# Canis lupus USO1 – General vesicular transport factor p115

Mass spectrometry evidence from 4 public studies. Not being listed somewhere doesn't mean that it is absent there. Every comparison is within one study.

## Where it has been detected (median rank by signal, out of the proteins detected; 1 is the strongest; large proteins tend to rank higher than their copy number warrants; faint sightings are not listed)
• endothelial colony-forming cells  rank 730 of 7200 (1 study)
• MDCK cells (Canis lupus familiaris with Influenza A virus)  rank 840 of 1300 (1 study)
• mammary tumor  rank 1100 of 2000 (1 study)
• SI-6 cells (Canis lupus familiaris with Influenza A virus)  rank 880 of 1300 (1 study)

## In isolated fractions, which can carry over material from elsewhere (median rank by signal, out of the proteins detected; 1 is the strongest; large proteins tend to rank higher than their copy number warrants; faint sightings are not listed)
• jejunum, mucus  rank 780 of 3500 (1 study)
• duodenum, mucus  rank 820 of 3300 (1 study)
• distal colon, mucus  rank 920 of 3600 (1 study)